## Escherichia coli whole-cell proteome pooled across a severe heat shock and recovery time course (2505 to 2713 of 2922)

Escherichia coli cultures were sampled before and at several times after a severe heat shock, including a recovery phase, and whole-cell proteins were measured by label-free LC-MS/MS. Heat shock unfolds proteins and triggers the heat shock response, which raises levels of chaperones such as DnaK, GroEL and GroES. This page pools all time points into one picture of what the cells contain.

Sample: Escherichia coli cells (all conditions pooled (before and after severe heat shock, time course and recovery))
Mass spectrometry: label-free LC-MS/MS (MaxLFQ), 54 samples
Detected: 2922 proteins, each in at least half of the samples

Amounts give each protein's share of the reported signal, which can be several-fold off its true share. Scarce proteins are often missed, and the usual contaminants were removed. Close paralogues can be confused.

2505. yaiW (Uncharacterized protein YaiW) [P77562] | 31 ppm, found in 51 of 54
2506. tonB (Protein TonB) [P02929] | 31 ppm, found in 53 of 54
2507. ybiO (Moderate conductance mechanosensitive channel YbiO) [P75783] | 31 ppm, found in 50 of 54
2508. ycfS (Probable L,D-transpeptidase YcfS) [P75954] | 31 ppm
2509. mhpF (Acetaldehyde dehydrogenase) [P77580] | 31 ppm
2510. ugd (UDP-glucose 6-dehydrogenase) [P76373] | 31 ppm, found in 32 of 54
2511. yqeA (Carbamate kinase-like protein YqeA) [Q46807] | 31 ppm, found in 52 of 54
2512. ygjK (Glucosidase YgjK) [P42592] | 30 ppm, found in 29 of 54
2513. mlrA (HTH-type transcriptional regulator MlrA) [P33358] | 30 ppm, found in 49 of 54
2514. mdlB (Multidrug resistance-like ATP-binding protein MdlB) [P0AAG5] | 30 ppm
2515. idnK (Thermosensitive gluconokinase) [P39208] | 30 ppm, found in 52 of 54
2516. vsr (DNA mismatch endonuclease Vsr) [P09184] | 30 ppm, found in 53 of 54
2517. betI (HTH-type transcriptional regulator BetI) [P17446] | 30 ppm, found in 53 of 54
2518. yagK (Uncharacterized protein YagK) [P77657] | 30 ppm, found in 31 of 54
2519. ybhR (Probable multidrug ABC transporter permease YbhR) [P0AFP9] | 30 ppm, found in 53 of 54
2520. holB (DNA polymerase III subunit delta') [P28631] | 30 ppm
2521. yheT (Putative esterase YheT) [P45524] | 30 ppm
2522. yrdB (Uncharacterized protein YrdB) [P45795] | 30 ppm, found in 52 of 54
2523. rutR (HTH-type transcriptional regulator RutR) [P0ACU2] | 30 ppm
2524. murJ (Lipid II flippase MurJ) [P0AF16] | 30 ppm, found in 52 of 54
2525. ynjH (Uncharacterized protein YnjH) [P76227] | 30 ppm, found in 51 of 54
2526. mcrC (Type IV methyl-directed restriction enzyme EcoKMcrBC) [P15006] | 30 ppm, found in 48 of 54
2527. yijO (Uncharacterized HTH-type transcriptional regulator YijO) [P32677] | 30 ppm
2528. yjcH (Inner membrane protein YjcH) [P0AF54] | 30 ppm, found in 38 of 54
2529. yagG (Putative glycoside/cation symporter YagG) [P75683] | 30 ppm, found in 43 of 54
2530. paoC (Aldehyde oxidoreductase molybdenum-binding subunit PaoC) [P77489] | 30 ppm, found in 40 of 54
2531. mngA (PTS system 2-O-alpha-mannosyl-D-glycerate-specific EIIABC component) [P54745] | 30 ppm, found in 33 of 54
2532. abgA (p-aminobenzoyl-glutamate hydrolase subunit A) [P77357] | 30 ppm, found in 28 of 54
2533. livF (High-affinity branched-chain amino acid transport ATP-binding protein LivF) [P22731] | 30 ppm, found in 37 of 54
2534. eutK (Bacterial microcompartment shell protein EutK) [P76540] | 30 ppm, found in 37 of 54
2535. gmd (GDP-mannose 4,6-dehydratase) [P0AC88] | 30 ppm, found in 45 of 54
2536. idnD (L-idonate 5-dehydrogenase (NAD(P)(+))) [P39346] | 30 ppm, found in 46 of 54
2537. arnC (Undecaprenyl-phosphate 4-deoxy-4-formamido-L-arabinose transferase) [P77757] | 29 ppm, found in 44 of 54
2538. cynR (HTH-type transcriptional regulator CynR) [P27111] | 29 ppm
2539. yegV (Uncharacterized sugar kinase YegV) [P76419] | 29 ppm
2540. csgD (CsgBAC operon transcriptional regulatory protein) [P52106] | 29 ppm, found in 46 of 54
2541. glpE (Thiosulfate sulfurtransferase GlpE) [P0A6V5] | 29 ppm
2542. ebgC (Evolved beta-galactosidase subunit beta) [P0AC73] | 29 ppm, found in 53 of 54
2543. nei (Endonuclease 8) [P50465] | 29 ppm
2544. dpiA (Transcriptional regulatory protein DpiA) [P0AEF4] | 29 ppm
2545. thrP (Threonine/serine transporter ThrP) [P27837] | 29 ppm, found in 51 of 54
2546. endA (Endonuclease-1) [P25736] | 29 ppm, found in 30 of 54
2547. tag (DNA-3-methyladenine glycosylase 1) [P05100] | 29 ppm
2548. fdoI (Formate dehydrogenase, cytochrome b556(fdo) subunit) [P0AEL0] | 29 ppm
2549. yicN (Uncharacterized protein YicN) [P0ADL3] | 29 ppm, found in 48 of 54
2550. yqiA (Esterase YqiA) [P0A8Z7] | 29 ppm
2551. fliL (Flagellar protein FliL) [P0ABX8] | 29 ppm, found in 37 of 54
2552. yjaB (Peptidyl-lysine N-acetyltransferase YjaB) [P09163] | 29 ppm
2553. efeB (Deferrochelatase) [P31545] | 29 ppm
2554. ada (Bifunctional transcriptional activator/DNA repair enzyme Ada) [P06134] | 28 ppm, found in 51 of 54
2555. ugpC (sn-glycerol-3-phosphate import ATP-binding protein UgpC) [P10907] | 28 ppm
2556. insA2 (Insertion element IS1 2 protein InsA) [P0CF08] | 28 ppm
2557. caiD (Carnitinyl-CoA dehydratase) [P31551] | 28 ppm, found in 48 of 54
2558. ycgR (Flagellar brake protein YcgR) [P76010] | 28 ppm, found in 31 of 54
2559. yfeH (Putative symporter YfeH) [P39836] | 28 ppm
2560. yhaV (Ribonuclease toxin YhaV) [P64594] | 28 ppm, found in 53 of 54
2561. pstC (Phosphate transport system permease protein PstC) [P0AGH8] | 28 ppm, found in 48 of 54
2562. araH (L-arabinose transport system permease protein AraH) [P0AE26] | 28 ppm, found in 29 of 54
2563. tadA (tRNA-specific adenosine deaminase) [P68398] | 28 ppm
2564. ybhJ (Uncharacterized protein YbhJ) [P75764] | 28 ppm, found in 35 of 54
2565. pgrR (HTH-type transcriptional regulator PgrR) [P77333] | 28 ppm
2566. malS (Periplasmic alpha-amylase) [P25718] | 27 ppm, found in 43 of 54
2567. eutQ (Acetate kinase EutQ) [P76555] | 27 ppm, found in 33 of 54
2568. higA (Antitoxin HigA) [P67701] | 27 ppm
2569. ygjP (UTP pyrophosphatase) [P42597] | 27 ppm
2570. rnm (5'-3' exoribonuclease Rnm) [P77766] | 27 ppm
2571. pdeA (Probable cyclic di-GMP phosphodiesterase PdeA) [P23842] | 27 ppm
2572. ilvH (Acetolactate synthase isozyme 3 small subunit) [P00894] | 27 ppm
2573. dsbE (Thiol:disulfide interchange protein DsbE) [P0AA86] | 27 ppm
2574. tsr (Methyl-accepting chemotaxis protein I) [P02942] | 27 ppm, found in 27 of 54
2575. yjcS (Linear primary-alkylsulfatase) [P32717] | 27 ppm, found in 30 of 54
2576. adiA (Biodegradative arginine decarboxylase) [P28629] | 27 ppm, found in 53 of 54
2577. artM (Arginine ABC transporter permease protein ArtM) [P0AE30] | 27 ppm
2578. appC (Cytochrome bd-II ubiquinol oxidase subunit 1) [P26459] | 27 ppm, found in 47 of 54
2579. radD (Putative DNA repair helicase RadD) [P33919] | 27 ppm
2580. paaK (Phenylacetate-coenzyme A ligase) [P76085] | 27 ppm, found in 39 of 54
2581. ybdD (Uncharacterized protein YbdD) [P0AAS9] | 27 ppm, found in 49 of 54
2582. ydgD (Uncharacterized serine protease YdgD) [P76176] | 27 ppm, found in 32 of 54
2583. bdcA (Cyclic-di-GMP-binding biofilm dispersal mediator protein) [P39333] | 27 ppm, found in 38 of 54
2584. ttdR (HTH-type transcriptional activator TtdR) [P45463] | 27 ppm, found in 30 of 54
2585. ccmF (Cytochrome c-type biogenesis protein CcmF) [P33927] | 27 ppm, found in 48 of 54
2586. kefG (Glutathione-regulated potassium-efflux system ancillary protein KefG) [P0A756] | 26 ppm
2587. ubiV (Ubiquinone biosynthesis protein UbiV) [P45475] | 26 ppm, found in 39 of 54
2588. ybfA (Uncharacterized protein YbfA) [P0AAU2] | 26 ppm
2589. intF (Prophage integrase IntF) [P71298] | 26 ppm, found in 53 of 54
2590. bcsB (Cyclic di-GMP-binding protein) [P37652] | 26 ppm, found in 46 of 54
2591. nrdF (Ribonucleoside-diphosphate reductase 2 subunit beta) [P37146] | 26 ppm, found in 38 of 54
2592. yhjC (Uncharacterized HTH-type transcriptional regulator YhjC) [P37641] | 26 ppm
2593. kefC (Glutathione-regulated potassium-efflux system protein KefC) [P03819] | 26 ppm
2594. ascB (6-phospho-beta-glucosidase AscB) [P24240] | 26 ppm
2595. flhA (Flagellar biosynthesis protein FlhA) [P76298] | 26 ppm, found in 47 of 54
2596. narU (Nitrate/nitrite transporter NarU) [P37758] | 26 ppm, found in 53 of 54
2597. proY (Proline-specific permease ProY) [P0AAE2] | 26 ppm, found in 51 of 54
2598. ydcR (Uncharacterized HTH-type transcriptional regulator YdcR) [P77730] | 26 ppm, found in 43 of 54
2599. yihG (1-acylglycerol-3-phosphate O-acyltransferase YihG) [P32129] | 26 ppm
2600. ynjD (Uncharacterized ABC transporter ATP-binding protein YnjD) [P76909] | 26 ppm, found in 45 of 54
2601. hyaE (Hydrogenase-1 operon protein HyaE) [P19931] | 26 ppm, found in 37 of 54
2602. ispF (2-C-methyl-D-erythritol 2,4-cyclodiphosphate synthase) [P62617] | 25 ppm
2603. clcA (H(+)/Cl(-) exchange transporter ClcA) [P37019] | 25 ppm
2604. dinB (DNA polymerase IV) [Q47155] | 25 ppm, found in 38 of 54
2605. alkB (Alpha-ketoglutarate-dependent dioxygenase AlkB) [P05050] | 25 ppm
2606. yahI (Carbamate kinase-like protein YahI) [P77624] | 25 ppm, found in 46 of 54
2607. fepC (Ferric enterobactin transport ATP-binding protein FepC) [P23878] | 25 ppm, found in 53 of 54
2608. adeP (Adenine permease AdeP) [P31466] | 25 ppm
2609. yfbV (UPF0208 membrane protein YfbV) [P0A8D9] | 25 ppm, found in 32 of 54
2610. torZ (Trimethylamine-N-oxide reductase 2) [P46923] | 25 ppm, found in 35 of 54
2611. fieF (Cation-efflux pump FieF) [P69380] | 25 ppm
2612. rsxE (Ion-translocating oxidoreductase complex subunit E) [P77179] | 25 ppm, found in 49 of 54
2613. yecH (Uncharacterized protein YecH) [P46887] | 25 ppm, found in 40 of 54
2614. yghB (Inner membrane protein YghB) [P0AA60] | 25 ppm, found in 49 of 54
2615. punR (HTH-type transcriptional regulator PunR) [P0ACR2] | 25 ppm, found in 53 of 54
2616. higB (mRNA interferase toxin HigB) [P64578] | 25 ppm, found in 37 of 54
2617. feoA (Fe(2+) transport protein A) [P0AEL3] | 25 ppm, found in 51 of 54
2618. qseC (Sensor protein QseC) [P40719] | 25 ppm
2619. sgrR (HTH-type transcriptional regulator SgrR) [P33595] | 25 ppm
2620. nirD (Nitrite reductase (NADH) small subunit) [P0A9I8] | 24 ppm, found in 53 of 54
2621. yfhL (Ferredoxin YfhL) [P52102] | 24 ppm, found in 47 of 54
2622. fliD (Flagellar hook-associated protein 2) [P24216] | 24 ppm, found in 36 of 54
2623. gadX (HTH-type transcriptional regulator GadX) [P37639] | 24 ppm, found in 43 of 54
2624. ygfA (5-formyltetrahydrofolate cyclo-ligase) [P0AC28] | 24 ppm
2625. napG (Ferredoxin-type protein NapG) [P0AAL3] | 24 ppm, found in 30 of 54
2626. nrfC (Protein NrfC) [P0AAK7] | 24 ppm, found in 33 of 54
2627. mutH (DNA mismatch repair protein MutH) [P06722] | 24 ppm, found in 47 of 54
2628. feoC (Probable [Fe-S]-dependent transcriptional repressor FeoC) [P64638] | 24 ppm, found in 46 of 54
2629. cutA (Divalent-cation tolerance protein CutA) [P69488] | 24 ppm, found in 49 of 54
2630. murP (PTS system N-acetylmuramic acid-specific EIIBC component) [P77272] | 24 ppm
2631. bioA (Adenosylmethionine-8-amino-7-oxononanoate aminotransferase) [P12995] | 24 ppm
2632. paaZ (Bifunctional protein PaaZ) [P77455] | 24 ppm, found in 36 of 54
2633. nrdI (Protein NrdI) [P0A772] | 24 ppm, found in 32 of 54
2634. ypdA (Sensor histidine kinase YpdA) [P0AA93] | 24 ppm, found in 53 of 54
2635. pyrE (Orotate phosphoribosyltransferase) [P0A7E3] | 24 ppm
2636. opgE (Phosphoethanolamine transferase OpgE) [P75785] | 24 ppm, found in 53 of 54
2637. citF (Citrate lyase alpha chain) [P75726] | 24 ppm, found in 32 of 54
2638. tap (Methyl-accepting chemotaxis protein IV) [P07018] | 24 ppm, found in 27 of 54
2639. idnR (HTH-type transcriptional regulator IdnR) [P39343] | 24 ppm, found in 47 of 54
2640. elyC (Envelope biogenesis factor ElyC) [P0AB01] | 24 ppm, found in 47 of 54
2641. wbbH (Putative O-antigen polymerase) [P37748] | 24 ppm, found in 46 of 54
2642. fes (Iron(III) enterobactin esterase) [P13039] | 24 ppm, found in 38 of 54
2643. nuoM (NADH-quinone oxidoreductase subunit M) [P0AFE8] | 24 ppm, found in 44 of 54
2644. arsR (Arsenical resistance operon repressor) [P37309] | 23 ppm, found in 47 of 54
2645. thiQ (Thiamine import ATP-binding protein ThiQ) [P31548] | 23 ppm, found in 51 of 54
2646. yhcA (Uncharacterized fimbrial chaperone YhcA) [P28722] | 23 ppm, found in 39 of 54
2647. garP (Probable galactarate/D-glucarate transporter GarP) [P0AA80] | 23 ppm, found in 32 of 54
2648. ydhL (Uncharacterized protein YdhL) [P64474] | 23 ppm, found in 49 of 54
2649. dgoR (Galactonate operon transcriptional repressor) [P31460] | 23 ppm
2650. mcbR (HTH-type transcriptional regulator McbR) [P76114] | 23 ppm, found in 38 of 54
2651. yjaH (Uncharacterized protein YjaH) [P32681] | 23 ppm
2652. cysM (Cysteine synthase B) [P16703] | 23 ppm, found in 50 of 54
2653. glcF (Glycolate oxidase iron-sulfur subunit) [P52074] | 23 ppm, found in 53 of 54
2654. rcbA (Double-strand break reduction protein) [P33230] | 23 ppm, found in 34 of 54
2655. bioD1 (ATP-dependent dethiobiotin synthetase BioD 1) [P13000] | 23 ppm, found in 50 of 54
2656. recT (Protein RecT) [P33228] | 23 ppm, found in 34 of 54
2657. yieE (Uncharacterized protein YieE) [P0ADM8] | 23 ppm
2658. ulaB (Ascorbate-specific PTS system EIIB component) [P69822] | 23 ppm, found in 53 of 54
2659. yfeR (Uncharacterized HTH-type transcriptional regulator YfeR) [P0ACR7] | 22 ppm, found in 53 of 54
2660. tusB (Protein TusB) [P45530] | 22 ppm
2661. menI (1,4-dihydroxy-2-naphthoyl-CoA hydrolase) [P77781] | 22 ppm
2662. hcaD (3-phenylpropionate/cinnamic acid dioxygenase ferredoxin--NAD(+) reductase component) [P77650] | 22 ppm, found in 38 of 54
2663. mltD (Membrane-bound lytic murein transglycosylase D) [P0AEZ7] | 22 ppm, found in 32 of 54
2664. ccmA (Cytochrome c biogenesis ATP-binding export protein CcmA) [P33931] | 22 ppm, found in 38 of 54
2665. glcG (Protein GlcG) [P0AEQ1] | 22 ppm, found in 53 of 54
2666. yoaB (RutC family protein YoaB) [P0AEB7] | 22 ppm, found in 34 of 54
2667. yfgI (Uncharacterized protein YfgI) [P76573] | 22 ppm, found in 41 of 54
2668. flu (Antigen 43) [P39180] | 22 ppm
2669. sapC (Putrescine export system permease protein SapC) [P0AGH5] | 22 ppm, found in 53 of 54
2670. narW (Probable nitrate reductase molybdenum cofactor assembly chaperone NarW) [P19317] | 22 ppm, found in 52 of 54
2671. xdhA (Putative xanthine dehydrogenase molybdenum-binding subunit XdhA) [Q46799] | 22 ppm, found in 34 of 54
2672. ysaA (Putative electron transport protein YsaA) [P56256] | 22 ppm, found in 42 of 54
2673. ytfH (Uncharacterized HTH-type transcriptional regulator YtfH) [P0ACN2] | 22 ppm
2674. ycaM (Inner membrane transporter YcaM) [P75835] | 22 ppm, found in 27 of 54
2675. gfcE (Putative polysaccharide export protein GfcE) [P0A932] | 22 ppm, found in 53 of 54
2676. yfdX (Protein YfdX) [P76520] | 22 ppm, found in 43 of 54
2677. nrfB (Cytochrome c-type protein NrfB) [P0ABL1] | 22 ppm, found in 34 of 54
2678. ygiD (4,5-DOPA dioxygenase extradiol) [P24197] | 22 ppm
2679. ydhY (Uncharacterized ferredoxin-like protein YdhY) [P0AAL6] | 21 ppm, found in 32 of 54
2680. rseC (Protein RseC) [P46187] | 21 ppm, found in 38 of 54
2681. caiF (Transcriptional activatory protein CaiF) [P0AE58] | 21 ppm, found in 30 of 54
2682. rcnR (Transcriptional repressor RcnR) [P64530] | 21 ppm, found in 53 of 54
2683. yecE (UPF0759 protein YecE) [P37348] | 21 ppm
2684. narQ (Nitrate/nitrite sensor protein NarQ) [P27896] | 21 ppm, found in 47 of 54
2685. dgcZ (Diguanylate cyclase DgcZ) [P31129] | 21 ppm, found in 53 of 54
2686. yfcC (Putative basic amino acid antiporter YfcC) [P39263] | 21 ppm, found in 48 of 54
2687. paoB (Aldehyde oxidoreductase FAD-binding subunit PaoB) [P77324] | 21 ppm, found in 45 of 54
2688. fsr (Fosmidomycin resistance protein) [P52067] | 21 ppm
2689. ybcL (UPF0098 protein YbcL) [P77368] | 21 ppm, found in 36 of 54
2690. casA (CRISPR system Cascade subunit CasA) [Q46901] | 21 ppm, found in 27 of 54
2691. hypC (Hydrogenase maturation factor HypC) [P0AAM3] | 21 ppm, found in 53 of 54
2692. ymfE (Uncharacterized protein YmfE) [P75968] | 21 ppm, found in 33 of 54
2693. argA (Amino-acid acetyltransferase) [P0A6C5] | 21 ppm, found in 38 of 54
2694. ssuD (Alkanesulfonate monooxygenase) [P80645] | 21 ppm, found in 40 of 54
2695. adiY (HTH-type transcriptional regulator AdiY) [P33234] | 21 ppm, found in 30 of 54
2696. ypfN (UPF0370 protein YpfN) [Q2EET2] | 21 ppm, found in 48 of 54
2697. mtgA (Biosynthetic peptidoglycan transglycosylase) [P46022] | 20 ppm, found in 53 of 54
2698. ybcM (Uncharacterized HTH-type transcriptional regulator YbcM) [P77634] | 20 ppm, found in 49 of 54
2699. appY (HTH-type transcriptional regulator AppY) [P05052] | 20 ppm, found in 47 of 54
2700. dlgD (2,3-diketo-L-gulonate reductase) [P37672] | 20 ppm, found in 47 of 54
2701. rspA (Starvation-sensing protein RspA) [P38104] | 20 ppm, found in 40 of 54
2702. ydjZ (TVP38/TMEM64 family inner membrane protein YdjZ) [P76221] | 20 ppm, found in 34 of 54
2703. mliC (Membrane-bound lysozyme inhibitor of C-type lysozyme) [P28224] | 20 ppm
2704. yfbS (Uncharacterized transporter YfbS) [P0AFU2] | 20 ppm, found in 44 of 54
2705. fryA (Multiphosphoryl transfer protein 1) [P77439] | 20 ppm, found in 51 of 54
2706. yihQ (Sulfoquinovosidase) [P32138] | 20 ppm, found in 44 of 54
2707. ygaV (HTH-type transcriptional regulator YgaV) [P77295] | 20 ppm
2708. yfiE (Uncharacterized HTH-type transcriptional regulator YfiE) [P33634] | 20 ppm, found in 41 of 54
2709. torT (Periplasmic protein TorT) [P38683] | 20 ppm, found in 29 of 54
2710. atoS (Signal transduction histidine-protein kinase AtoS) [Q06067] | 20 ppm, found in 34 of 54
2711. yraN (UPF0102 protein YraN) [P45465] | 20 ppm, found in 36 of 54
2712. recX (Regulatory protein RecX) [P33596] | 20 ppm
2713. mepK (Peptidoglycan L,D-endopeptidase MepK) [P0AB06] | 20 ppm, found in 36 of 54